LDBPK_091300, AAA_11 domain-containing protein, Leishmania donovani

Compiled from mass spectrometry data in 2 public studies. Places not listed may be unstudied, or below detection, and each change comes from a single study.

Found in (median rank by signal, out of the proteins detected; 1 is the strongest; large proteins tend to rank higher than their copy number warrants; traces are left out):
  cultured cells — no. 280 of 5800 (2 studies, 92 to 470)
  axenic amastigotes — no. 1000 of 2500 (1 study)

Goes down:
  Leishmania donovani ornithine decarboxylase deletion (del-odc) promastigotes | 48 h putrescine starvation vs putrescine-supplemented 0 h | 1.5-fold (n=3)